**DHSp (Deoxyhypusine synthase regulatory subunit) in Trypanosoma brucei [Q4GZD1]**

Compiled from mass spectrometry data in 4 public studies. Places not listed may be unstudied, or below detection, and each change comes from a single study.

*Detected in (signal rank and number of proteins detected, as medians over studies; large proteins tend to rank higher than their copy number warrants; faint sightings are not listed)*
  bloodstream-form parasites (Trypanosoma brucei brucei with Mus musculus)  #2600 of 5300 (1 study)
  cultured cells  #2200 of 3800 (2 studies, 2000 to 2500)
  bloodstream form  #2700 of 3900 (1 study)